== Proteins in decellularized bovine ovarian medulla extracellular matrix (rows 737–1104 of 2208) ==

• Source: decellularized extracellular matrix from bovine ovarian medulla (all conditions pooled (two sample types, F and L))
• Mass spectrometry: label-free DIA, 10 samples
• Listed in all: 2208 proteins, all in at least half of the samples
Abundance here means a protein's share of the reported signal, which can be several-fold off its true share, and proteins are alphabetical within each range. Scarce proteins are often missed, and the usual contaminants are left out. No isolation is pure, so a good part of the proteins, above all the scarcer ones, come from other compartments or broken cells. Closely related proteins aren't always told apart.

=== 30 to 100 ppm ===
Uncharacterized protein (A0A3Q1MHP4); Ig lamda chain variable region (A0A6B9SBR3); Ig lamda chain variable region (A0A6B9SDY7); Ig heavy chain variable region (A0A6B9SE14); Ig lamda chain variable region (A0A6B9SED3); Ig lamda chain variable region (A0A6B9SF33); Alanyl-tRNA editing protein Aarsd1 (AARSD1); 3-ketoacyl-CoA thiolase, mitochondrial (ACAA2); Short-chain specific acyl-CoA dehydrogenase, mitochondrial (ACADS); Acetyl-CoA acetyltransferase, mitochondrial (ACAT1); Acetyl-CoA acetyltransferase 2 (ACAT2); Acyl-CoA binding domain containing 3 (ACBD3); Medium-chain acyl-CoA ligase ACSF2, mitochondrial (ACSF2); ACTL6A protein (ACTL6A).
ADAMTS like 5 (ADAMTSL5); Adiponectin (ADIPOQ); Angiotensinogen (AGT); Adenosylhomocysteinase (AHCYL1); Aminoacyl tRNA synthetase complex interacting multifunctional protein 1 (AIMP1); 4-trimethylaminobutyraldehyde dehydrogenase (ALDH9A1); Angiopoietin-4 (ANGPT4); Angiopoietin like 2 (ANGPTL2); Ankyrin repeat and FYVE domain containing 1 (ANKFY1); Annexin A3 (ANXA3); AP-2 complex subunit beta (AP2B1); AP-2 complex subunit mu (AP2M1); Serum amyloid P-component (APCS); DNA repair nuclease/redox regulator APEX1 (APEX1).
Apolipoprotein C-III (APOC3); Rho guanine nucleotide exchange factor 7 (ARHGEF7); ATP synthase F(1) complex subunit gamma, mitochondrial (ATP5F1C); ATP synthase peripheral stalk subunit OSCP, mitochondrial (ATP5PO); V-type proton ATPase subunit d 1 (ATP6V0D1); V-type proton ATPase catalytic subunit A (ATP6V1A); BAG3 protein (BAG3); BCL2-associated athanogene 6 (BAG6); Basal cell adhesion molecule (BCAM); C1QTNF5 protein (C1QTNF5); Calcium voltage-gated channel auxiliary subunit alpha2delta 1 (CACNA2D1); Calcyclin-binding protein (CACYBP); CAD protein (CAD); Calcium/calmodulin-dependent protein kinase type II subunit beta (CAMK2B).
Macrophage-capping protein (CAPG); Chromobox 1 (CBX1); Coiled-coil domain containing 6 (CCDC6); T-complex protein 1 subunit delta (CCT4); T-complex protein 1 subunit eta (CCT7); CD2 cytoplasmic tail binding protein 2 (CD2BP2); CD5 molecule like (CD5L); Hsp90 co-chaperone Cdc37 (CDC37); Cell division control protein 42 homolog (CDC42); Craniofacial development protein 2 (CFDP2); Charged multivesicular body protein 1a (CHMP1A); Probable cytosolic iron-sulfur protein assembly protein CIAO1 (CIAO1); Cytokine induced protein 29 kDa (CIP29); Creatine kinase B-type (CKB).
Chloride intracellular channel protein 4 (CLIC4); Clathrin light chain A (CLTA); Clathrin heavy chain 1 (CLTC); CCHC-type zinc finger nucleic acid binding protein (CNBP); Calponin-3 (CNN3); Canopy 2 homolog (Zebrafish) (CNPY2); Cochlin (COCH); Collagen type VI alpha 5 chain (COL6A5); COP9 signalosome complex subunit 4 (COPS4); COP9 signalosome complex subunit 6 (COPS6); Cytochrome c oxidase subunit 6B1 (COX6B1); Cytochrome c oxidase subunit 7A2, mitochondrial (COX7A2); Cleavage and polyadenylation specificity factor subunit 6 (CPSF6); CRK like proto-onco, adaptor protein (CRKL).
Ketimine reductase mu-crystallin (CRYM); Citrate synthase, mitochondrial (CS); Tyrosine-protein kinase CSK (CSK); Chondroitin sulfate proteoglycan 4 (CSPG4); C-terminal binding protein 1 (CTBP1); C-terminal-binding protein 2 (CTBP2); Catenin alpha-1 (CTNNA1); Cathepsin F (CTSF); Pro-cathepsin H (CTSH); Aspartate--tRNA ligase, cytoplasmic (DARS1); Drebrin-like protein (DBNL); DDB1 and CUL4 associated factor 7 (DCAF7); Dachsous cadherin-related 1 (DCHS1); 3,2-trans-enoyl-CoA isomerase, mitochondrial (DCI).
dCTP pyrophosphatase 1 (DCTPP1); L-xylulose reductase (DCXR); DNA damage-binding protein 1 (DDB1); DEAD-box helicase 31 (DDX31); RNA helicase (DDX3X); 2,4-dienoyl-CoA reductase 1 (DECR1); Dihydrofolate reductase (DHFR); ATP-dependent RNA helicase A (DHX9); Dynamin-1 (DNM1); Aspartyl aminopeptidase (DNPEP); Protein dpy-30 homolog (DPY30); dTMP kinase (DTYMK); Dual specificity phosphatase 28 (DUSP28); Dynein cytoplasmic 1 heavy chain 1 (DYNC1H1).
Dynein light chain 1, cytoplasmic (DYNLL1); Enoyl-CoA hydratase, mitochondrial (ECHS1); 116 kDa U5 small nuclear ribonucleoprotein component (EFTUD2); EH domain-containing protein 1 (EHD1); Eukaryotic translation initiation factor 2A (EIF2A); Eukaryotic translation initiation factor 3 subunit K (EIF3K); Eukaryotic initiation factor 4A-II (EIF4A2); Eukaryotic initiation factor 4A-III (EIF4A3); eIF6 protein (EIF6); Elastin microfibril interfacer 2 (EMILIN2); EMAP like 1 (EML1); EMAP like 4 (EML4); Glutamyl-prolyl-tRNA synthetase 1 (EPRS1); ELKS/RAB6-interacting/CAST family member 1 (ERC1).
Electron transfer flavoprotein subunit alpha, mitochondrial (ETFA); Persulfide dioxygenase ETHE1, mitochondrial (ETHE1); Coagulation factor X (F10); Coagulation factor IX (F9); Protein FAM114A2 (FAM114A1); Family with sequence similarity 98 member B (FAM98B); Phenylalanine--tRNA ligase alpha subunit (FARSA); Phenylalanyl-tRNA synthetase beta subunit (FARSB); FBL protein (FBL); Filamin-binding LIM protein 1 (FBLIM1); Fibulin 2 (FBLN2); Fibrillin 2 (FBN2); Fibroleukin (FGL2); Fumarate hydratase, mitochondrial (FH).
Four and a half LIM domains protein 5 (FHL5); Peptidyl-prolyl cis-trans isomerase FKBP10 (FKBP10); Filamin B (FLNB); Ferritin heavy chain (FTH1); Far upstream element binding protein 1 (FUBP1); RNA-binding protein FXR1 (FXR1); Ras GTPase-activating protein-binding protein 1 (G3BP1); Glyceraldehyde-3-phosphate dehydrogenase, testis-specific (GAPDHS); Lysosomal acid glucosylceramidase (GBA1); Glycine cleavage system H protein, mitochondrial (GCSH); Guanine nucleotide-binding protein G(o) subunit alpha (GNAO1); Phospholipid hydroperoxide glutathione peroxidase (GPX4); Growth factor receptor-bound protein 2 (GRB2); Glutamate-rich WD repeat-containing protein 1 (GRWD1).
Glutathione S-transferase (GSTM3); Transcription initiation factor IIA subunit 2 (GTF2A2); Glycogenin 1 (GYG1); Histone H2B (H2BE1); Enoyl-CoA hydratase (HADHA); Trifunctional enzyme subunit beta, mitochondrial (HADHB); Hyaluronan and proteoglycan link protein 1 (HAPLN1); High mobility group protein B2 (HMGB2); Heterogeneous nuclear ribonucleoprotein H2 (HNRNPH2); Protein Hook homolog 3 (HOOK3); Protein arginine methyltransferase 1 (HRMT1L2); Heat shock protein family A (Hsp70) member 12A (HSPA12A); Heat shock protein family A (Hsp70) member 12B (HSPA12B); Heat shock 70 kDa protein 4 (HSPA4).
Isocitrate dehydrogenase [NAD] subunit gamma, mitochondrial (IDH3G); Intraflagellar transport protein 22 homolog (IFT22); Insulin-like growth factor 2 (IGF2); Insulin-like growth factor binding protein, acid labile subunit (IGFALS); Interleukin enhancer binding factor 2 (ILF2); Integrin-linked kinase-associated serine/threonine phosphatase 2C (ILKAP); Inosine-5'-monophosphate dehydrogenase 1 (IMPDH1); Immunoglobulin superfamily containing leucine-rich repeat protein (ISLR); Integrin subunit alpha 1 (ITGA1); Integrin subunit alpha 6 (ITGA6); Integrin subunit alpha 8 (ITGA8); Integrin beta (ITGB4); Laminin subunit alpha 3 (LAMA3); Lysosomal-associated membrane protein 2 (LAMP2).
LANCL2 protein (LANCL2); Cytosol aminopeptidase (LAP3); Lymphocyte cytosolic protein 1 (LCP1); RING-type E3 ubiquitin transferase (LOC504565); Pregnancy zone protein (LOC506828); Malignant T-cell-amplified sequence (LOC515358); Luc7-like protein (LOC516355); Peptidase S1 domain-containing protein (LOC786948); LDL receptor related protein associated protein 1 (LRPAP1); U6 snRNA-associated Sm-like protein LSm4 (LSM4); LSM6 homolog, U6 small nuclear RNA and mRNA degradation associated (LSM6); Core histone macro-H2A (MACROH2A2); Mesencephalic astrocyte-derived neurotrophic factor (MANF); Amine oxidase [flavin-containing] B (MAOB).
Microtubule-associated protein 1S (MAP1S); Midkine (MDK); Myeloid leukemia factor 2 (MLF2); C-1-tetrahydrofolate synthase, cytoplasmic (MTHFD1); Myelin expression factor 2 (MYEF2); Alpha-soluble NSF attachment protein (NAPA); Asparagine--tRNA ligase, cytoplasmic (NARS); Nuclear autoantigenic sperm protein (NASP); Protein NDRG3 (NDRG3); NADH dehydrogenase [ubiquinone] 1 alpha subcomplex subunit 10, mitochondrial (NDUFA10); NADH dehydrogenase [ubiquinone] 1 beta subcomplex subunit 10 (NDUFB10); Neurofilament light polypeptide (NEFL); Nexilin F-actin binding protein (NEXN); Niban apoptosis regulator 1 (NIBAN1).
Nipsnap homolog 1 (NIPSNAP1); Glioblastoma amplified sequence (NIPSNAP2); Nipsnap homolog 3A (NIPSNAP3A); Nucleoside diphosphate kinase homolog 7 (NME7); Vesicle-fusing ATPase (NSF); NSFL1 cofactor p47 (NSFL1C); Cytosolic Fe-S cluster assembly factor NUBP2 (NUBP2); Nuclear ubiquitous casein and cyclin-dependent kinase substrate 1 (NUCKS1); Nudix hydrolase 5 (NUDT5); Nuclear mitotic apparatus protein 1 (NUMA1); Nucleoporin 54 (NUP54); Nucleoporin 62 (NUP62); Obg-like ATPase 1 (OLA1); tRNA N6-adenosine threonylcarbamoyltransferase (OSGEP).
Procollagen-proline 3-dioxygenase (P3H1); Polyadenylate-binding protein 1 (PABPC1); Protein kinase C and casein kinase substrate in neurons 2 (PACSIN2); Multifunctional protein ADE2 (PAICS); Papilin, proteoglycan like sulfated glycoprotein (PAPLN); Procollagen C-endopeptidase enhancer (PCOLCE); Choline-phosphate cytidylyltransferase (PCYT1A); Programmed cell death 6 interacting protein (PDCD6IP); PDZ and LIM domain protein 1 (PDLIM1); Pyridoxal kinase (PDXK); Formylglycinamide ribonucleotide amidotransferase (PFAS); Prefoldin subunit 4 (PFDN4); Profilin-1 (PFN1); Peptidoglycan recognition protein 1 (PGLYRP1).
MGC159500 protein (PITHD1); 1-phosphatidylinositol 4,5-bisphosphate phosphodiesterase delta-1 (PLCD1); Plexin B2 (PLXNB2); Purine nucleoside phosphorylase (PNP); DNA-directed RNA polymerases I and III subunit RPAC1 (POLR1C); DNA-directed RNA polymerases I and III subunit RPAC2 (POLR1D); DNA-directed RNA polymerases I, II, and III subunit RPABC3 (POLR2H); Protein phosphatase 1 regulatory subunit (PPP1R12B); Protein phosphatase 1 regulatory subunit 7 (PPP1R7); Serine/threonine-protein phosphatase 2A catalytic subunit alpha isoform (PPP2CA); cAMP-dependent protein kinase type I-alpha regulatory subunit (PRKAR1A); Proteasome subunit alpha type-2 (PSMA2); Proteasome subunit beta type-1 (PSMB1); Proteasome subunit beta type-2 (PSMB2).
Proteasome subunit beta type-3 (PSMB3); Proteasome subunit beta type-9 (PSMB9); Proteasome (Prosome, macropain) 26S subunit, ATPase, 1 (PSMC1); 26S proteasome regulatory subunit 7 (PSMC2); 26S proteasome non-ATPase regulatory subunit 13 (PSMD13); 26S proteasome regulatory subunit RPN11 (PSMD14); 26S proteasome non-ATPase regulatory subunit 4 (PSMD4); 26S proteasome non-ATPase regulatory subunit 5 (PSMD5); Polypyrimidine tract-binding protein 1 (PTBP1); Prostaglandin F2 receptor inhibitor (PTGFRN); Prostaglandin reductase-3 (PTGR3); Pleiotrophin (PTN); Pentraxin-related protein PTX3 (PTX3); Purine rich element binding protein B (PURB).
Peroxidase (PXDN); Glycogen phosphorylase, brain form (PYGB); Protein HP-20 homolog (Q2KIT0); Dihydropteridine reductase (QDPR); KH domain-containing RNA-binding protein QKI (QKI); Ras-related protein Rab-14 (RAB14); Ras-related protein Rab-18 (RAB18); RAB23, member RAS onco family (RAB23); RAB35 protein (RAB35); Rab-like protein 3 (RABL3); Ras-related C3 botulinum toxin substrate 1 (RAC1); UV excision repair protein RAD23 homolog B (RAD23B); Small monomeric GTPase (RALB); RALY protein (RALY).
Ran-specific GTPase-activating protein (RANBP1); Ras-related protein Rap-2c (RAP2C); Histone-binding protein RBBP4 (RBBP4); RNA binding motif protein 39 (RBM39); RNA-binding motif protein, X chromosome (RBMX); RCC2 protein (RCC2); Reticulocalbin-3 (RCN3); E3 ubiquitin-protein ligase RING1 (RING1); Ribonuclease H2 subunit C (RNASEH2C); Replication protein A subunit (RPA1); Replication protein A2 (RPA2); Large ribosomal subunit protein uL16 (RPL10); Large ribosomal subunit protein eL15 (RPL15); Large ribosomal subunit protein uL22 (RPL17).
Large ribosomal subunit protein eL24 (RPL24); Large ribosomal subunit protein eL33 (RPL35A); Large ribosomal subunit protein uL4 (RPL4); Large ribosomal subunit protein uL30 (RPL7); Large ribosomal subunit protein eL8 (RPL7A); Dolichyl-diphosphooligosaccharide--protein glycosyltransferase subunit 1 (RPN1); Regulation of nuclear pre-mRNA domain containing 1B (RPRD1B); Small ribosomal subunit protein uS8 (RPS15A); Small ribosomal subunit protein uS5 (RPS2); Small ribosomal subunit protein uS10 (RPS20); Small ribosomal subunit protein uS12 (RPS23); Small ribosomal subunit protein eS24 (RPS24); Small ribosomal subunit protein eS25 (RPS25); Small ribosomal subunit protein eS26 (RPS26).
Small ribosomal subunit protein uS3 (RPS3); Protein S100-A10 (S100A10); Serum amyloid A protein (SAA1); Deoxynucleoside triphosphate triphosphohydrolase SAMHD1 (SAMHD1); Serine--tRNA ligase, cytoplasmic (SARS1); Protein SEC13 homolog (SEC13); Protein transport protein Sec23A (SEC23A); Selenide, water dikinase 1 (SEPHS1); Alpha-1-antiproteinase (SERPINA1); Serpin A3-4 (SERPINA3-4/SERPINA3-6/SERPINA3-3); Plasma serine protease inhibitor (SERPINA5); [Histone H3]-lysine(4) N-methyltransferase (SETD7); Splicing factor 3a subunit 3 (SF3A3); Splicing factor 3B subunit 3 (SF3B3).
Sarcolemma associated protein (SLMAP); SWI/SNF-related matrix-associated actin-dependent regulator of chromatin subfamily B member 1 (SMARCB1); Structural maintenance of chromosomes protein 3 (SMC3); Small nuclear ribonucleoprotein Sm D2 (SNRPD2); Small nuclear ribonucleoprotein E (SNRPE); NHP2-like protein 1 (SNU13); Sorting nexin-1 (SNX1); Sorting nexin-3 (SNX3); Sorting nexin-5 (SNX5); Sorting nexin (SNX9); SON DNA and RNA binding protein (SON); SPARC like 1 (SPARCL1); Secreted phosphoprotein 24 (SPP2); Sequestosome 1 (SQSTM1).
Sorcin (SRI); SRSF protein kinase 2 (SRPK2); Sushi repeat containing protein X-linked (SRPX); Single-stranded DNA-binding protein, mitochondrial (SSBP1); Translocon-associated protein subunit delta (SSR4); FACT complex subunit SSRP1 (SSRP1); Stathmin (STMN1); Serine-threonine kinase receptor-associated protein (STRAP); Striatin-3 (STRN3); Succinate--CoA ligase [GDP-forming] subunit beta, mitochondrial (SUCLG2); Sulfotransferase 1A1 (SULT1A1); Sad1 and UNC84 domain containing 2 (SUN2); Sushi, von Willebrand factor type A, EGF and pentraxin domain containing 1 (SVEP1); TBL1X receptor 1 (TBL1XR1).
Transforming growth factor beta (TGFB3); Transforming growth factor beta receptor 3 (TGFBR3); Thrombospondin-2 (THBS2); Thyroid hormone receptor associated protein 3 (THRAP3); Mitochondrial import inner membrane translocase subunit Tim8 A (TIMM8A); Talin 2 (TLN2); Tropomodulin-1 (TMOD1); Tenascin C (TNC); Tankyrase 1 binding protein 1 (TNKS1BP1); Toll-interacting protein (TOLLIP); Transformer 2 alpha homolog (TRA2A); Transformer-2 protein homolog beta (TRA2B); Thyroid hormone receptor interactor 10 (TRIP10); Tubulin beta-3 chain (TUBB3).
Tubulin gamma-1 chain (TUBG1/TUBG2); Splicing factor U2AF subunit (U2AF2); NEDD8-conjugating enzyme Ubc12 (UBE2M); Ubiquilin 1 (UBQLN1); Ubiquitin carboxyl-terminal hydrolase isozyme L1 (UCHL1); Unc-119 lipid binding chaperone B (UNC119B); Cytochrome b-c1 complex subunit 7 (UQCRB); General vesicular transport factor p115 (USO1); Ubiquitin carboxyl-terminal hydrolase 4 (USP4); Ubiquitin carboxyl-terminal hydrolase (USP5); Vacuolar protein sorting-associated protein 26A (VPS26A); Vesicle-fusing ATPase (VPS4A); Vacuolar protein sorting-associated protein 4B (VPS4B); Tryptophan--tRNA ligase, cytoplasmic (WARS1).
WD repeat-containing protein 5 (WDR5); Yes1 associated transcriptional regulator (YAP1); Zinc finger protein 428 (ZNF428); Zinc ribbon domain containing 2 (ZNRD2).